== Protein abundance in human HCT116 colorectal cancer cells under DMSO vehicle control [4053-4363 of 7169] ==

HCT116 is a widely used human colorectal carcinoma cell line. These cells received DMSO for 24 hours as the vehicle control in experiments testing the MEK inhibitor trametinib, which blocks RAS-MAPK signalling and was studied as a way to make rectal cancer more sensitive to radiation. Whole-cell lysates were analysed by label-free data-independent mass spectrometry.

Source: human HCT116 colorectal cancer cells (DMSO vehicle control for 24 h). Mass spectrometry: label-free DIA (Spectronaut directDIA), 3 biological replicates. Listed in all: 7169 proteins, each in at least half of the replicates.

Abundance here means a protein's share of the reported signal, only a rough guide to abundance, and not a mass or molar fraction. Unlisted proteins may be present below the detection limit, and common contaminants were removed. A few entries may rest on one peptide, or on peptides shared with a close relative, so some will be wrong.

Rank	Gene	Description	Abundance (ppm)
4053	TRIM21	E3 ubiquitin-protein ligase TRIM21	25
4054	MED20	Mediator of RNA polymerase II transcription subunit 20	25
4055	CYBC1	Cytochrome b-245 chaperone 1	25
4056	GSK3B	Glycogen synthase kinase-3 beta	25
4057	SLC35A4	SLC35A4 upstream open reading frame protein	25
4058	KIF21A	Kinesin-like protein KIF21A	25
4059	PKMYT1	Membrane-associated tyrosine- and threonine-specific cdc2-inhibitory kinase	25
4060	PRMT3	Protein arginine N-methyltransferase 3	24
4061	GM2A	Ganglioside GM2 activator	24
4062	ADSS1	Adenylosuccinate synthetase isozyme 1	24
4063	FLVCR1	Choline/ethanolamine transporter FLVCR1	24
4064	PPP2R1B	Serine/threonine-protein phosphatase 2A 65 kDa regulatory subunit A beta isoform	24
4065	STAG1	Cohesin subunit SA-1	24
4066	RNF213	E3 ubiquitin-protein ligase RNF213	24
4067	PATL1	Protein PAT1 homolog 1	24
4068	TSEN54	tRNA-splicing endonuclease subunit Sen54	24
4069	DGKA	Diacylglycerol kinase alpha	24
4070	CCDC43	Coiled-coil domain-containing protein 43	24
4071	SLC4A7	Sodium bicarbonate cotransporter 3	24
4072	CD151	CD151 antigen	24
4073	WRAP73	WD repeat-containing protein WRAP73	24
4074	TXLNG	Gamma-taxilin	24
4075	CBLL1	E3 ubiquitin-protein ligase Hakai	24
4076	MVK	Mevalonate kinase	24
4077	GCSH	Glycine cleavage system H protein, mitochondrial	24
4078	NOTCH2	Neurogenic locus notch homolog protein 2	24
4079	PIR	Pirin	24
4080	ECSIT	Evolutionarily conserved signaling intermediate in Toll pathway, mitochondrial	24
4081	CERT1	Ceramide transfer protein	24
4082	BORCS5	BLOC-1-related complex subunit 5	24
4083	TMA16	Translation machinery-associated protein 16	24
4084	ABHD16A	Phosphatidylserine lipase ABHD16A	24
4085	TAX1BP3	Tax1-binding protein 3	24
4086	TRAPPC9	Trafficking protein particle complex subunit 9	24
4087	LRRIQ1	Leucine-rich repeat- and IQ domain-containing protein 1	24
4088	GTF2H2/GTF2H2C	General transcription factor IIH subunit 2	24
4089	CALB1	Calbindin	24
4090	UBR7	Putative E3 ubiquitin-protein ligase UBR7	24
4091	SCD5	Stearoyl-CoA desaturase 5	24
4092	DOHH	Deoxyhypusine hydroxylase	24
4093	ENSA	Alpha-endosulfine	24
4094	KRAS	GTPase KRas	24
4095	SS18	Protein SSXT	24
4096	SMYD3	Histone-lysine N-methyltransferase SMYD3	24
4097	TMX3	Protein disulfide-isomerase TMX3	24
4098	MNAT1	CDK-activating kinase assembly factor MAT1	24
4099	LDAH	Lipid droplet-associated hydrolase	24
4100	POM121	Nuclear envelope pore membrane protein POM 121	24
4101	YIPF3	Protein YIPF3	24
4102	TMEM192	Transmembrane protein 192	24
4103	NOL3	Nucleolar protein 3	24
4104	ENOSF1	Mitochondrial enolase superfamily member 1	24
4105	CASK	Peripheral plasma membrane protein CASK	24
4106	PLEKHM2	Pleckstrin homology domain-containing family M member 2	24
4107	URGCP	Up-regulator of cell proliferation	24
4108	FAM234B	Protein FAM234B	24
4109	TOLLIP	Toll-interacting protein	24
4110	KAT8	Histone acetyltransferase KAT8	24
4111	POLR1F	DNA-directed RNA polymerase I subunit RPA43	24
4112	ANKRD28	Serine/threonine-protein phosphatase 6 regulatory ankyrin repeat subunit A	24
4113	PLCG1	1-phosphatidylinositol 4,5-bisphosphate phosphodiesterase gamma-1	24
4114	MRPS33	Small ribosomal subunit protein mS33	24
4115	ELP6	Elongator complex protein 6	24
4116	KRI1	Protein KRI1 homolog	24
4117	TNFRSF10B	Tumor necrosis factor receptor superfamily member 10B	24
4118	RAD51C	DNA repair protein RAD51 homolog 3	24
4119	PHRF1	PHD and RING finger domain-containing protein 1	24
4120	CD2BP2	CD2 antigen cytoplasmic tail-binding protein 2	24
4121	NCKIPSD	NCK-interacting protein with SH3 domain	24
4122	SYNJ2BP	Synaptojanin-2-binding protein	24
4123	CD46	Membrane cofactor protein	24
4124	CFDP1	Craniofacial development protein 1	24
4125	PTP4A2	Protein tyrosine phosphatase type IVA 2	24
4126	SF3B5	Splicing factor 3B subunit 5	24
4127	DCTN4	Dynactin subunit 4	24
4128	UBE2G2	Ubiquitin-conjugating enzyme E2 G2	24
4129	RRAGC	Ras-related GTP-binding protein C	24
4130	SLC67A1	Solute carrier family 67 member A1	24
4131	MRPL2	Large ribosomal subunit protein uL2m	24
4132	OIP5	Protein Mis18-beta	24
4133	UQCC5	Ubiquinol-cytochrome c reductase complex assembly factor 5	24
4134	SLC33A1	Acetyl-coenzyme A transporter 1	24
4135	NDE1	Nuclear distribution protein nudE homolog 1	24
4136	GOLGA7	Golgin subfamily A member 7	23
4137	VMA12	Vacuolar ATPase assembly protein VMA12	23
4138	TAF4	Transcription initiation factor TFIID subunit 4	23
4139	MEN1	Menin	23
4140	DHRS3	Short-chain dehydrogenase/reductase 3	23
4141	ERGIC2	Endoplasmic reticulum-Golgi intermediate compartment protein 2	23
4142	MSTO1	Protein misato homolog 1	23
4143	SIRPA	Tyrosine-protein phosphatase non-receptor type substrate 1	23
4144	MTUS1	Microtubule-associated tumor suppressor 1	23
4145	RBBP6	E3 ubiquitin-protein ligase RBBP6	23
4146	PPIP5K2	Inositol hexakisphosphate and diphosphoinositol-pentakisphosphate kinase 2	23
4147	CDC23	Cell division cycle protein 23 homolog	23
4148	DNAJC16	DnaJ homolog subfamily C member 16	23
4149	SLAIN2	SLAIN motif-containing protein 2	23
4150	DSN1	Kinetochore-associated protein DSN1 homolog	23
4151	C17orf75	Protein Njmu-R1	23
4152	THUMPD2	U6 snRNA (guanine-N(2))-methyltransferase THUMPD2	23
4153	LMF2	Lipase maturation factor 2	23
4154	EDRF1	Erythroid differentiation-related factor 1	23
4155	MRPL27	Large ribosomal subunit protein bL27m	23
4156	TRADD	Tumor necrosis factor receptor type 1-associated DEATH domain protein	23
4157	KDELR1	ER lumen protein-retaining receptor 1	23
4158	AURKB	Aurora kinase B	23
4159	NUP153	Nuclear pore complex protein Nup153	23
4160	ZNFX1	NFX1-type zinc finger-containing protein 1	23
4161	PXMP2	Peroxisomal membrane protein 2	23
4162	GLRX	Glutaredoxin-1	23
4163	RIMOC1	RAB7A-interacting MON1-CCZ1 complex subunit 1	23
4164	OS9	Protein OS-9	23
4165	ERGIC1	Endoplasmic reticulum-Golgi intermediate compartment protein 1	23
4166	CYB5A	Cytochrome b5	23
4167	RPS6KB2	Ribosomal protein S6 kinase beta-2	23
4168	CD55	Complement decay-accelerating factor	23
4169	ARHGAP4	Rho GTPase-activating protein 4	23
4170	ATPAF1	ATP synthase mitochondrial F1 complex assembly factor 1	23
4171	GRPEL2	GrpE protein homolog 2, mitochondrial	23
4172	TTC1	Tetratricopeptide repeat protein 1	23
4173	NOL7	U3 small nucleolar RNA-associated protein NOL7	23
4174	M1AP	Meiosis 1 arrest protein	23
4175	SWAP70	Switch-associated protein 70	23
4176	BET1L	BET1-like protein	23
4177	EXTL2	Exostosin-like 2	23
4178	GCC1	GRIP and coiled-coil domain-containing protein 1	23
4179	MRPL40	Large ribosomal subunit protein mL40	23
4180	PLEKHA1	Pleckstrin homology domain-containing family A member 1	23
4181	FAM120B	Constitutive coactivator of peroxisome proliferator-activated receptor gamma	23
4182	PNKD	Probable thioesterase PNKD	23
4183	NAA30	N-alpha-acetyltransferase 30	23
4184	KIAA0319L	Dyslexia-associated protein KIAA0319-like protein	23
4185	SLX9	Ribosome biogenesis protein SLX9 homolog	23
4186	ZC3H7B	Zinc finger CCCH domain-containing protein 7B	23
4187	EMC7	Endoplasmic reticulum membrane protein complex subunit 7	23
4188	MSL2	E3 ubiquitin-protein ligase MSL2	23
4189	SNX12	Sorting nexin-12	23
4190	ATP9A	Probable phospholipid-transporting ATPase IIA	23
4191	OSBPL9	Oxysterol-binding protein-related protein 9	23
4192	PIP5K1A	Phosphatidylinositol 4-phosphate 5-kinase type-1 alpha	23
4193	SURF6	Surfeit locus protein 6	23
4194	APOOL	MICOS complex subunit MIC27	23
4195	ADPGK	ADP-dependent glucokinase	23
4196	LGALS8	Galectin-8	23
4197	TMEM182	Transmembrane protein 182	23
4198	CTDSP1	Carboxy-terminal domain RNA polymerase II polypeptide A small phosphatase 1	23
4199	ABT1	Activator of basal transcription 1	23
4200	RANBP10	Ran-binding protein 10	23
4201	PHC2	Polyhomeotic-like protein 2	23
4202	TEDC1	Tubulin epsilon and delta complex protein 1	23
4203	TGOLN2	Trans-Golgi network integral membrane protein 2	23
4204	MRE11	Double-strand break repair protein MRE11	23
4205	NBEAL2	Neurobeachin-like protein 2	23
4206	FAM83D	Protein FAM83D	23
4207	ENY2	Transcription and mRNA export factor ENY2	23
4208	OTUD7B	OTU domain-containing protein 7B	22
4209	MTHFSD	Methenyltetrahydrofolate synthase domain-containing protein	22
4210	INTS14	Integrator complex subunit 14	22
4211	NPTN	Neuroplastin	22
4212	SDHC	Succinate dehydrogenase cytochrome b560 subunit, mitochondrial	22
4213	DTL	Denticleless protein homolog	22
4214	AKAP17A	A-kinase anchor protein 17A	22
4215	BCL7C	B-cell CLL/lymphoma 7 protein family member C	22
4216	IVNS1ABP	Influenza virus NS1A-binding protein	22
4217	DNAJA4	DnaJ homolog subfamily A member 4	22
4218	PDSS1	All trans-polyprenyl-diphosphate synthase PDSS1	22
4219	COG3	Conserved oligomeric Golgi complex subunit 3	22
4220	DPM3	Dolichol-phosphate mannosyltransferase subunit 3	22
4221	DIAPH3	Protein diaphanous homolog 3	22
4222	SMG5	Nonsense-mediated mRNA decay factor SMG5	22
4223	ASCC1	Activating signal cointegrator 1 complex subunit 1	22
4224	PIN4	Peptidyl-prolyl cis-trans isomerase NIMA-interacting 4	22
4225	TMEM201	Transmembrane protein 201	22
4226	AFG2B	ATPase family gene 2 protein homolog B	22
4227	ANKS1A	Ankyrin repeat and SAM domain-containing protein 1A	22
4228	ANKLE2	Ankyrin repeat and LEM domain-containing protein 2	22
4229	BABAM1	BRISC and BRCA1-A complex member 1	22
4230	POFUT1	GDP-fucose protein O-fucosyltransferase 1	22
4231	TBC1D10B	TBC1 domain family member 10B	22
4232	TNIK	TRAF2 and NCK-interacting protein kinase	22
4233	TJP2	Tight junction protein 2	22
4234	TEAD1	Transcriptional enhancer factor TEF-1	22
4235	RDH10	Retinol dehydrogenase 10	22
4236	ABI2	Abl interactor 2	22
4237	ZNF143	Zinc finger protein 143	22
4238	RABL3	Rab-like protein 3	22
4239	MZT2B/MZT2A	Mitotic-spindle organizing protein 2B	22
4240	CHAC2	Glutathione-specific gamma-glutamylcyclotransferase 2	22
4241	DOK1	Docking protein 1	22
4242	FBXL12	F-box/LRR-repeat protein 12	22
4243	CYTH3/CYTH2	Cytohesin-3	22
4244	CERS6	Ceramide synthase 6	22
4245	MCTP2	Multiple C2 and transmembrane domain-containing protein 2	22
4246	HDHD3	Haloacid dehalogenase-like hydrolase domain-containing protein 3	22
4247	SH3GLB1	Endophilin-B1	22
4248	STAM2	Signal transducing adapter molecule 2	22
4249	PTPN12	Tyrosine-protein phosphatase non-receptor type 12	22
4250	SELENOF	Selenoprotein F	22
4251	CLCC1	Chloride channel CLIC-like protein 1	22
4252	TRIP4	Activating signal cointegrator 1	22
4253	USP36	Ubiquitin carboxyl-terminal hydrolase 36	22
4254	NUBPL	Iron-sulfur cluster transfer protein NUBPL	22
4255	YBEY	Endoribonuclease YbeY	22
4256	GMEB2	Glucocorticoid modulatory element-binding protein 2	22
4257	AGO1	Protein argonaute-1	22
4258	TRIM64/TRIM64B	Tripartite motif-containing protein 64	22
4259	SGSH	N-sulphoglucosamine sulphohydrolase	22
4260	FHAD1	Forkhead-associated domain-containing protein 1	22
4261	SEC62	Translocation protein SEC62	22
4262	TMEM223	Transmembrane protein 223	22
4263	TRAM2	Translocating chain-associated membrane protein 2	22
4264	RPS6KA4	Ribosomal protein S6 kinase alpha-4	22
4265	RAB38	Ras-related protein Rab-38	22
4266	ANK2	Ankyrin-2	22
4267	DPF2	Zinc finger protein ubi-d4	22
4268	DAXX	Death domain-associated protein 6	22
4269	DMAC1	Distal membrane-arm assembly complex protein 1	22
4270	SUMF1	Formylglycine-generating enzyme	22
4271	CENPF	Centromere protein F	22
4272	MRPS18C	Small ribosomal subunit protein bS18m	22
4273	LRRFIP2	Leucine-rich repeat flightless-interacting protein 2	22
4274	RBMX2	RNA-binding motif protein, X-linked 2	22
4275	SPAST	Spastin	22
4276	IRF2BPL	Probable E3 ubiquitin-protein ligase IRF2BPL	22
4277	RBM19	Probable RNA-binding protein 19	22
4278	BUD13	BUD13 homolog	22
4279	RAD17	Cell cycle checkpoint protein RAD17	22
4280	MARF1	Meiosis regulator and mRNA stability factor 1	22
4281	URI1	Unconventional prefoldin RPB5 interactor 1	22
4282	NVL	Nuclear valosin-containing protein-like	22
4283	SETD1A	Histone-lysine N-methyltransferase SETD1A	22
4284	TUBA1C	Tubulin alpha-1C chain	22
4285	MMP24OS	Protein MMP24OS	22
4286	ALKBH5	RNA demethylase ALKBH5	22
4287	TMEM181	Transmembrane protein 181	22
4288	TTC5	Tetratricopeptide repeat protein 5	22
4289	ETFDH	Electron transfer flavoprotein-ubiquinone oxidoreductase, mitochondrial	22
4290	PANK1	Pantothenate kinase 1	22
4291	NUDT14	Uridine diphosphate glucose pyrophosphatase NUDT14	22
4292	LRRC1	Leucine-rich repeat-containing protein 1	22
4293	STK10	Serine/threonine-protein kinase 10	22
4294	STX8	Syntaxin-8	22
4295	CASP7	Caspase-7	22
4296	WDR48	WD repeat-containing protein 48	22
4297	LTBR	Tumor necrosis factor receptor superfamily member 3	22
4298	PHF3	PHD finger protein 3	22
4299	EIF4G3	Eukaryotic translation initiation factor 4 gamma 3	22
4300	LRCH3	DISP complex protein LRCH3	22
4301	PDE6D	Retinal rod rhodopsin-sensitive cGMP 3',5'-cyclic phosphodiesterase subunit delta	22
4302	NOP10	H/ACA ribonucleoprotein complex subunit 3	22
4303	CHURC1	Protein Churchill	22
4304	MAD2L1BP	MAD2L1-binding protein	22
4305	CAMKMT	Calmodulin-lysine N-methyltransferase	22
4306	BET1	BET1 homolog	22
4307	KIFC1	Kinesin-like protein KIFC1	22
4308	MIF4GD	MIF4G domain-containing protein	22
4309	RPS6KA5	Ribosomal protein S6 kinase alpha-5	22
4310	METTL5	rRNA N(6)-adenosine-methyltransferase METTL5	22
4311	CHTOP	Chromatin target of PRMT1 protein	22
4312	SPNS1	Protein spinster homolog 1	22
4313	POLA2	DNA polymerase alpha subunit B	21
4314	KCT2	Keratinocyte-associated transmembrane protein 2	21
4315	TTK	Dual specificity protein kinase TTK	21
4316	COMMD5	COMM domain-containing protein 5	21
4317	TASOR	Protein TASOR	21
4318	DVL3	Segment polarity protein dishevelled homolog DVL-3	21
4319	NXT1	NTF2-related export protein 1	21
4320	GALK2	N-acetylgalactosamine kinase	21
4321	ZNF280C	Zinc finger protein 280C	21
4322	PIK3AP1	Phosphoinositide 3-kinase adapter protein 1	21
4323	ODR4	Protein odr-4 homolog	21
4324	ATP2B2	Plasma membrane calcium-transporting ATPase 2	21
4325	MEAF6	Chromatin modification-related protein MEAF6	21
4326	DPH7	Diphthine methyltransferase	21
4327	GINS1	DNA replication complex GINS protein PSF1	21
4328	NABP2	SOSS complex subunit B1	21
4329	RHBDD1	Rhomboid-related protein 4	21
4330	LCOR	Ligand-dependent corepressor	21
4331	SLC38A1	Sodium-coupled neutral amino acid symporter 1	21
4332	VPS35L	VPS35 endosomal protein-sorting factor-like	21
4333	GPX1	Glutathione peroxidase 1	21
4334	HSF1	Heat shock factor protein 1	21
4335	PLA2G4A	Cytosolic phospholipase A2	21
4336	CNNM3	Metal transporter CNNM3	21
4337	CCDC86	Coiled-coil domain-containing protein 86	21
4338	CEP97	Centrosomal protein of 97 kDa	21
4339	KIF18B	Kinesin-like protein KIF18B	21
4340	PARP14	Protein mono-ADP-ribosyltransferase PARP14	21
4341	FAIM	Fas apoptotic inhibitory molecule 1	21
4342	AUP1	Lipid droplet-regulating VLDL assembly factor AUP1	21
4343	DDHD1	Phospholipase DDHD1	21
4344	CMTM4	CKLF-like MARVEL transmembrane domain-containing protein 4	21
4345	CDYL	Chromodomain Y-like protein	21
4346	RMND5A	E3 ubiquitin-protein transferase RMND5A	21
4347	NTPCR	Cancer-related nucleoside-triphosphatase	21
4348	ANKRD50	Ankyrin repeat domain-containing protein 50	21
4349	ZNF507	Zinc finger protein 507	21
4350	TTC21B	Tetratricopeptide repeat protein 21B	21
4351	MRPS12	Small ribosomal subunit protein uS12m	21
4352	HUS1	Checkpoint protein HUS1	21
4353	C11orf54	Ester hydrolase C11orf54	21
4354	RBBP9	Serine hydrolase RBBP9	21
4355	MACROD1	ADP-ribose glycohydrolase MACROD1	21
4356	PRMT7	Protein arginine N-methyltransferase 7	21
4357	TSSC4	U5 small nuclear ribonucleoprotein TSSC4	21
4358	MFN1	Mitofusin-1	21
4359	GNPAT	Dihydroxyacetone phosphate acyltransferase	21
4360	RSAD1	Radical S-adenosyl methionine domain-containing protein 1, mitochondrial	21
4361	ARFGEF2	Brefeldin A-inhibited guanine nucleotide-exchange protein 2	21
4362	PXK	PX domain-containing protein kinase-like protein	21
4363	SPIN1	Spindlin-1	21